Homo sapiens PPP1CA Serine/threonine-protein phosphatase PP1-alpha catalytic subunit [P62136] (entries 1 to 283 of 1134)

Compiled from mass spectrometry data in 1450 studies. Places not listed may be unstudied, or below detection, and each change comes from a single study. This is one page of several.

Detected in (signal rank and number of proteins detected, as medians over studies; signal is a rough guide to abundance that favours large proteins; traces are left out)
- IMR-90 cells [rank 44 of 7500 (1 study)]
- GAMG cells [rank 140 of 7000 (2 studies, 37 to 250)]
- MAST109 cells [rank 160 of 8700 (1 study)]
- Mast97 cells [rank 170 of 8700 (1 study)]
- KCNR cells [rank 180 of 8700 (1 study)]
- OV81.2 cells [rank 170 of 7200 (1 study)]
- VM-Cub-1 cells [rank 110 of 2400 (1 study)]
- HBLAK cells [rank 120 of 2400 (1 study)]
- NCH82 cells [rank 120 of 2600 (1 study)]
- internal thoracic artery endothelial cells [rank 140 of 3000 (1 study)]
- SW1710 cells [rank 120 of 2500 (1 study)]
- BJ fibroblasts [rank 120 of 2500 (1 study)]
- OECM-1 cells [rank 210 of 6700 (1 study)]
- memory T cells [rank 200 of 5500 (1 study)]
- OV231 cells [rank 220 of 7200 (1 study)]
- RT-112 cells [rank 140 of 2600 (1 study)]
- NCI-H1650 cells [rank 170 of 3300 (1 study)]
- induced regulatory T cells [rank 170 of 3500 (1 study)]
- bladder cancer cell lines [rank 210 of 4900 (1 study)]
- NT2-D1 cells [rank 220 of 4800 (1 study)]
- HFE145 cells [rank 150 of 2400 (1 study)]
- SU.86.86 cells [rank 280 of 7900 (1 study)]
- HUVEC-CS cells [rank 240 of 5900 (1 study)]
- HMC3 cells [rank 280 of 8100 (2 studies, 130 to 440)]
- naive T cells [rank 240 of 5400 (1 study)]
- KYSE-270 cells [rank 290 of 8300 (1 study)]
- activated CD4+ T cells [rank 190 of 3400 (1 study)]
- BT40 cells [rank 220 of 4600 (1 study)]
- mature monocyte-derived dendritic cells [rank 210 of 3800 (1 study)]
- Tig120 fibroblasts [rank 200 of 3500 (1 study)]
- LS1034 cells [rank 310 of 7900 (1 study)]
- sperm [rank 250 of 5000 (4 studies, 210 to 570)]
- iPS cells [rank 220 of 3800 (4 studies, 180 to 340)]
- CD34+ hematopoietic stem/progenitor cells [rank 300 of 7000 (1 study)]
- SU-DIPGXIII cells [rank 190 of 2600 (1 study)]
- monocyte-derived mature dendritic cells [rank 230 of 3900 (1 study)]
- mature monocyte-derived dendritic cells (Homo sapiens with human herpesvirus 1) [rank 220 of 3800 (1 study)]
- LM3 cells [rank 270 of 5300 (1 study)]
- PSN1 cells [rank 350 of 8900 (1 study)]
- mobilized peripheral blood CD34+ cells [rank 340 of 8300 (1 study)]
- BJ-5ta cells [rank 300 of 6400 (1 study)]
- HFF-1 cells (Homo sapiens with Monkeypox virus) [rank 210 of 3000 (1 study)]
- cultured cancer cells [rank 340 of 8300 (1 study)]
- Merkel cell carcinoma xenograft tumor (Homo sapiens with Mus musculus) [rank 390 of 11000 (1 study)]
- COR-L24 cells [rank 350 of 8500 (1 study)]
- cholangiocytes [rank 330 of 7500 (1 study)]
- thymus [rank 210 of 3100 (1 study)]
- iPSC-derived myoblasts [rank 290 of 5700 (1 study)]
- iPSC-derived dopaminergic neurons [rank 360 of 8800 (1 study)]
- peripheral blood leukemia cells [rank 290 of 5600 (3 studies, 270 to 340)]
- SK-N-SH cells [rank 220 of 3300 (1 study)]
- dental pulp stem cells [rank 260 of 4400 (1 study)]
- AsPC-1 cells [rank 240 of 4000 (3 studies, 180 to 350)]
- SW480 cells [rank 310 of 6500 (9 studies, middle half 270 to 490)]
- pluripotent stem cells [rank 300 of 5600 (1 study)]
- SKM-1 cells [rank 300 of 6000 (1 study)]
- leukemic stem/progenitor cells [rank 360 of 7800 (1 study)]
- CHLA-266 cells [rank 210 of 2700 (1 study)]
- ME-1 cells [rank 310 of 5800 (1 study)]
- monocyte-derived mature dendritic cells (Homo sapiens with Human alphaherpesvirus 1) [rank 250 of 3900 (1 study)]
- MM6 cells [rank 310 of 5900 (1 study)]
- Flp-In T-REx 293 cells [rank 370 of 8300 (1 study)]
- MCF7-TR cells [rank 230 of 3100 (1 study)]
- triple-negative breast cancer cells [rank 200 of 2300 (1 study)]
- RS4;11 cells [rank 320 of 5800 (1 study)]
- peripheral blood AML blasts [rank 310 of 5500 (1 study)]
- KG-1a cells [rank 320 of 6000 (1 study)]
- iPSC-derived cardiac cells [rank 350 of 6800 (1 study)]
- JeKo-1 cells [rank 320 of 5500 (1 study)]
- KM12 cells [rank 350 of 6700 (1 study)]
- mature monocyte-derived dendritic cells (Homo sapiens with human herpesvirus 2) [rank 260 of 3800 (1 study)]
- peripheral blood leukocytes [rank 280 of 4100 (1 study)]
- KG-1 cells [rank 340 of 6000 (1 study)]
- TT cells [rank 390 of 8100 (1 study)]
- HBEC3-KT cells [rank 300 of 4600 (1 study)]
- monocyte-derived mature dendritic cells (Homo sapiens with Human alphaherpesvirus 2) [rank 270 of 3900 (1 study)]
- D283 Med cells [rank 430 of 9600 (1 study)]
- brain microvascular endothelial cells [rank 310 of 4900 (5 studies, 230 to 360)]
- LN-18 cells [rank 210 of 2300 (1 study)]
- SK-N-SH cells (Homo sapiens with West Nile virus) [rank 250 of 3200 (1 study)]
- T24 cells [rank 340 of 5700 (3 studies, 260 to 3100)]
- HPNE cells [rank 320 of 4900 (1 study)]
- lymphoma cell lines [rank 430 of 9100 (1 study)]
- OVCAR-3 cells [rank 390 of 7300 (3 studies, 160 to 580)]
- A549 cells (Homo sapiens with Human adenovirus C serotype 5) [rank 340 of 5600 (1 study)]
- gastric cancer cell lines [rank 400 of 7500 (1 study)]
- hESC-derived organoids [rank 390 of 7200 (1 study)]
- UT-7 cells [rank 360 of 5900 (1 study)]
- Ramos cells [rank 310 of 4500 (5 studies, 250 to 950)]
- low-density neutrophils [rank 270 of 3200 (1 study)]
- HT-29 cells [rank 400 of 7100 (6 studies, 220 to 1300)]
- SK-N-BE(2)-C cells [rank 330 of 4700 (1 study)]
- SK-HEP-1 cells [rank 290 of 3600 (1 study)]
- DKFZ-BT66 cells [rank 360 of 5700 (1 study)]
- 2102Ep cells [rank 270 of 3200 (1 study)]
- OCI-AML3 cells [rank 320 of 4300 (3 studies, 260 to 630)]
- MDA-MB-415 cells [rank 310 of 4000 (1 study)]
- HEK293A cells [rank 320 of 4400 (1 study)]
- BT12 cells [rank 240 of 2400 (1 study)]
- microglia [rank 410 of 7200 (1 study)]
- HEL92.1.7 cells [rank 370 of 5800 (1 study)]
- lymphoblastoid cells [rank 290 of 3600 (2 studies, 120 to 470)]
- Mono-Mac-6 cells [rank 380 of 6000 (1 study)]
- THP-1 cells (Homo sapiens with Semliki Forest virus) [rank 340 of 4900 (1 study)]
- SK-N-SH cells (Homo sapiens with Japanese encephalitis virus) [rank 280 of 3200 (1 study)]
- KARPAS-45 cells [rank 290 of 3400 (1 study)]
- DKFZ-BT40 cells [rank 370 of 5600 (1 study)]
- IMR-32 cells [rank 280 of 3200 (1 study)]
- HFFF-TERT fibroblasts (Homo sapiens with human cytomegalovirus) [rank 380 of 5800 (1 study)]
- MFM223 and MDA-MB-231 cells [rank 420 of 6900 (1 study)]
- synovial fibroblasts [rank 390 of 6000 (1 study)]
- fibroblasts (Homo sapiens with human cytomegalovirus) [rank 410 of 6600 (1 study)]
- umbilical cord blood [rank 240 of 2200 (1 study)]
- 1411H cells [rank 230 of 2100 (1 study)]
- SD-1 cells [rank 380 of 5700 (1 study)]
- PL45 cells [rank 250 of 2500 (1 study)]
- pluripotent stem cell-derived neurons [rank 330 of 4100 (1 study)]
- pancreatic ductal adenocarcinoma xenograft (Homo sapiens with Mus musculus) [rank 270 of 2800 (1 study)]
- Jurkat cells [rank 390 of 5600 (19 studies, middle half 270 to 630)]
- U2OS cells [rank 350 of 4700 (19 studies, middle half 270 to 700)]
- A431/CCKBR cells [rank 310 of 3500 (1 study)]
- RKO cells [rank 380 of 5200 (9 studies, middle half 250 to 620)]
- EOL-1 cells [rank 400 of 5900 (1 study)]
- PL-21 cells [rank 400 of 5700 (1 study)]
- SIG-M5 cells [rank 400 of 5800 (1 study)]
- H4 cells [rank 380 of 5100 (1 study)]
- RPTEC/TERT1 cells [rank 300 of 3300 (2 studies, 300 to 310)]
- Burkitt lymphoma tumor [rank 370 of 4900 (1 study)]
- OE33 cells [rank 360 of 4600 (2 studies, 310 to 400)]
- skin organoid epidermis [rank 440 of 7100 (1 study)]
- SF188 cells [rank 280 of 2800 (1 study)]
- AML blasts [rank 400 of 5800 (2 studies, 270 to 540)]
- A549 cells (Homo sapiens with Influenza B virus) [rank 390 of 5300 (1 study)]
- MKN cells [rank 250 of 2200 (1 study)]
- HSB-2 cells [rank 310 of 3300 (1 study)]
- HPDE cells [rank 270 of 2500 (1 study)]
- CCRF-CEM cells [rank 320 of 3600 (1 study)]
- peripheral blood mononuclear cells [rank 410 of 5900 (5 studies, 300 to 1500)]
- PEO1 cells [rank 430 of 6300 (1 study)]
- tumor pericytes [rank 400 of 5600 (1 study)]
- BT-474 cells [rank 420 of 6100 (3 studies, 300 to 490)]
- KGN cells [rank 340 of 4100 (3 studies, 300 to 720)]
- P12-ICHIKAWA cells [rank 310 of 3300 (1 study)]
- HPAC cells [rank 270 of 2400 (3 studies, 260 to 350)]
- ALL-SIL cells [rank 310 of 3300 (1 study)]
- blood neutrophils [rank 340 of 4000 (7 studies, 280 to 580)]
- platelets [rank 320 of 3300 (6 studies, 180 to 1100)]
- Panc 10.05 cells [rank 410 of 5500 (1 study)]
- MOLT-4 cells [rank 410 of 5600 (2 studies, 360 to 470)]
- PLB-985 cells [rank 430 of 5900 (1 study)]
- kidney tubular epithelial cells [rank 530 of 9200 (1 study)]
- LX-2 cells [rank 480 of 7300 (2 studies, 320 to 640)]
- EA.hy926 cells [rank 500 of 7900 (2 studies, 420 to 570)]
- SET-2 cells [rank 430 of 5900 (1 study)]
- WPMY-1 cells [rank 310 of 3100 (1 study)]
- EGI-1 cells [rank 430 of 5800 (1 study)]
- MOLM-13 cells [rank 430 of 5800 (3 studies, 350 to 900)]
- H1299 cells [rank 480 of 7300 (3 studies, 450 to 620)]
- TIG-3 cells [rank 460 of 6700 (1 study)]
- Panc-1 cells [rank 410 of 5300 (9 studies, middle half 360 to 490)]
- LOUCY cells [rank 340 of 3600 (1 study)]
- RCC4 cells [rank 450 of 6300 (1 study)]
- HCA2 fibroblasts [rank 250 of 2000 (1 study)]
- SH-SY5Y cells [rank 480 of 7100 (16 studies, middle half 340 to 1000)]
- PEER cells [rank 330 of 3400 (1 study)]
- HCT116 cells [rank 400 of 4900 (33 studies, middle half 310 to 810)]
- A549-ACE2 cells (Homo sapiens with Severe acute respiratory syndrome-related coronavirus) [rank 430 of 5700 (1 study)]
- LGG275 astrocytoma cells [rank 420 of 5300 (1 study)]
- LUHMES cells [rank 390 of 4700 (2 studies, 350 to 440)]
- Flp-In 293 cells [rank 500 of 7700 (1 study)]
- Huh7 cells (Homo sapiens with Poliovirus) [rank 240 of 1800 (1 study)]
- iPSC-derived microglia [rank 460 of 6500 (3 studies, 390 to 550)]
- ML-2 cells [rank 440 of 5800 (1 study)]
- MOLT-16 cells [rank 340 of 3400 (1 study)]
- CD8+ CAR-T cells [rank 460 of 6400 (1 study)]
- HPB-ALL cells [rank 330 of 3200 (1 study)]
- SW48 cells [rank 340 of 3400 (1 study)]
- OVCAR-8 cells [rank 460 of 6000 (3 studies, 250 to 560)]
- Hs 766T cells [rank 290 of 2400 (2 studies, 230 to 350)]
- NUGC cells [rank 280 of 2200 (1 study)]
- A549-ACE2 cells (Homo sapiens with Severe acute respiratory syndrome coronavirus 2) [rank 440 of 5700 (3 studies, 370 to 2200)]
- liver sinusoidal endothelial cells [rank 490 of 6800 (1 study)]
- monocyte-derived dendritic cells [rank 270 of 2100 (1 study)]
- MIA PaCa-2 cells [rank 420 of 5100 (13 studies, middle half 360 to 790)]
- HFF-1 cells [rank 410 of 4700 (4 studies, 210 to 690)]
- A549-ACE2 cells [rank 450 of 5700 (3 studies, 320 to 2100)]
- HPAF-II cells [rank 310 of 2700 (3 studies, 200 to 320)]
- 143B cells [rank 400 of 4500 (1 study)]
- hepatic stellate cells [rank 480 of 6400 (1 study)]
- regulatory T cells [rank 330 of 3100 (1 study)]
- CD34+ bone marrow cells [rank 390 of 4100 (1 study)]
- OCI cells [rank 320 of 2900 (1 study)]
- T cells [rank 370 of 3700 (7 studies, 100 to 690)]
- OE19 cells [rank 350 of 3200 (1 study)]
- A431 cells [rank 480 of 6200 (4 studies, 280 to 740)]
- OPM-2 cells [rank 550 of 8100 (1 study)]
- endometrium [rank 390 of 4000 (1 study)]
- MV4-11 cells [rank 490 of 6300 (6 studies, 290 to 1100)]
- astrocytes [rank 390 of 4000 (3 studies, 280 to 1700)]
- HCC1937 cells [rank 400 of 4100 (1 study)]
- endometrial stromal cells [rank 220 of 1300 (1 study)]
- SQ20B cells [rank 360 of 3200 (1 study)]
- skeletal muscle myotubes [rank 370 of 3400 (2 studies, 220 to 510)]
- JSQ-3 cells [rank 360 of 3300 (1 study)]
- HEK293T cells [rank 460 of 5300 (44 studies, middle half 300 to 950)]
- Capan-2 cells [rank 310 of 2400 (3 studies, 290 to 330)]
- LP-1 cells [rank 580 of 8100 (1 study)]
- HEK293 cells [rank 470 of 5300 (48 studies, middle half 320 to 830)]
- CFPAC-1 cells [rank 300 of 2200 (2 studies, 260 to 350)]
- SUIT-2 cells [rank 310 of 2300 (2 studies, 300 to 320)]
- conventional CD4+ T cells [rank 350 of 3000 (1 study)]
- OCI-AML5 cells [rank 500 of 5900 (1 study)]
- Caki-2 cells [rank 370 of 3300 (1 study)]
- myospheres [rank 320 of 2500 (1 study)]
- SK-MEL-239 cells [rank 450 of 4700 (1 study)]
- ChiPS4 cells [rank 410 of 3900 (1 study)]
- Huh-7 Lunet cells [rank 340 of 2700 (1 study)]
- OCI-AML2 cells [rank 480 of 5200 (2 studies, 390 to 580)]
- AC16 cells [rank 540 of 6500 (2 studies, 370 to 700)]
- Caki-1 cells [rank 390 of 3400 (1 study)]
- pancreatic tumor [rank 480 of 5100 (4 studies, 400 to 1100)]
- MM.1S cells [rank 500 of 5400 (7 studies, 290 to 1100)]
- MEG-01 cells [rank 580 of 7300 (2 studies, 270 to 890)]
- epithelial cells [rank 360 of 2900 (1 study)]
- ACHN cells [rank 400 of 3400 (1 study)]
- HD-MB03 cells [rank 450 of 4300 (2 studies, 380 to 520)]
- NCI-H660 cells [rank 660 of 9500 (1 study)]
- ERα-CALUX cells [rank 470 of 4700 (1 study)]
- HFE cells [rank 280 of 1700 (1 study)]
- MDA-MB-231 cells [rank 440 of 4100 (36 studies, middle half 370 to 1100)]
- head and neck squamous cell carcinoma tumor [rank 660 of 9200 (1 study)]
- prostate cancer organoids [rank 580 of 7100 (1 study)]
- H9 embryonic stem cells [rank 470 of 4600 (1 study)]
- SW1463 cells [rank 640 of 8600 (1 study)]
- neutrophils [rank 380 of 3100 (4 studies, 230 to 1000)]
- TEX cells [rank 570 of 6800 (1 study)]
- monocyte-derived macrophages [rank 500 of 5000 (8 studies, middle half 360 to 720)]
- SW480 and SW620 cells [rank 420 of 3700 (1 study)]
- SW1990 cells [rank 590 of 7000 (1 study)]
- HFFF-TERT fibroblasts [rank 580 of 6900 (2 studies, 480 to 680)]
- MKN45 cells [rank 350 of 2400 (1 study)]
- H1688 cells [rank 330 of 2200 (1 study)]
- RERF-LC-KJ cells [rank 400 of 3300 (1 study)]
- OCI-Ly1 cells [rank 630 of 7900 (1 study)]
- iPSC-derived macrophages [rank 480 of 4500 (4 studies, 320 to 590)]
- HFFF-TERT fibroblasts (Homo sapiens with Vaccinia virus) [rank 590 of 6900 (2 studies, 430 to 760)]
- cultured adipocytes [rank 550 of 6000 (1 study)]
- naive B cells [rank 410 of 3300 (2 studies, 260 to 560)]
- H1792 cells [rank 380 of 2900 (1 study)]
- HFF-1 cells (Homo sapiens with Human betaherpesvirus 5) [rank 510 of 5100 (1 study)]
- CD3+ T cells [rank 400 of 3100 (1 study)]
- HaCaT cells [rank 410 of 3200 (8 studies, middle half 310 to 550)]
- N/TERT-1 keratinocytes [rank 590 of 6900 (1 study)]
- JJN-3 cells [rank 660 of 8400 (1 study)]
- DLD-1 cells [rank 440 of 3800 (9 studies, middle half 400 to 500)]
- Huh7 xenograft tumor (Homo sapiens with Mus musculus) [rank 480 of 4400 (1 study)]
- MCF-7 cells [rank 470 of 4200 (34 studies, middle half 330 to 720)]
- macrophages [rank 440 of 3600 (2 studies, 340 to 540)]
- CuFi-5 cells [rank 440 of 3700 (1 study)]
- hepatic progenitor cells [rank 420 of 3400 (1 study)]
- CD4+ T cells [rank 520 of 5200 (4 studies, 200 to 730)]
- Huh7 cells (Homo sapiens with Zika virus) [rank 310 of 1800 (1 study)]
- neural stem cell spheroids [rank 380 of 2600 (1 study)]
- lentoid bodies [rank 690 of 8700 (1 study)]
- kidney endothelial cells [rank 680 of 8500 (1 study)]
- blastocyst [rank 560 of 5800 (1 study)]
- brain endothelial cells [rank 680 of 8500 (1 study)]
- lung endothelial cells [rank 680 of 8500 (1 study)]
- bone marrow mesenchymal stromal cells [rank 520 of 4800 (2 studies, 350 to 690)]
- AGS cells [rank 540 of 5300 (3 studies, 250 to 590)]
- HCCLM3 cells [rank 570 of 5800 (1 study)]
- AC16 cells (Homo sapiens with Severe acute respiratory syndrome coronavirus 2) [rank 490 of 4400 (1 study)]
- PNT1A cells [rank 540 of 5300 (1 study)]
- NCI-H1975 cells [rank 550 of 5500 (2 studies, 530 to 580)]
- aortic endothelial cells [rank 590 of 6100 (2 studies, 400 to 780)]
- RPMI-8226 cells [rank 520 of 4900 (3 studies, 440 to 830)]
- foreskin fibroblasts [rank 410 of 3000 (3 studies, 300 to 870)]
- UPMD2 cells [rank 420 of 3200 (1 study)]
- A549 cells [rank 590 of 6200 (28 studies, middle half 390 to 1100)]
- HL-60 cells [rank 550 of 5400 (5 studies, 280 to 2300)]
- teratoma [rank 440 of 3400 (1 study)]
- retinal pigment epithelium [rank 640 of 7100 (1 study)]
- Huh7 cells [rank 620 of 6900 (13 studies, middle half 460 to 830)]